# snap91a Clathrin coat assembly protein AP180 isoform X5, Danio rerio

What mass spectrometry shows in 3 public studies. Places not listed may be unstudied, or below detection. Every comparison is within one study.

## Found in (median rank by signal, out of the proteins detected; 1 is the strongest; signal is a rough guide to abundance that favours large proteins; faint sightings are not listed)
larva  rank 1000 of 6000 (1 study)
tectum and habenula  rank 380 of 720 (1 study)
telencephalon  rank 430 of 700 (1 study)
eye  rank 1200 of 2700 (1 study)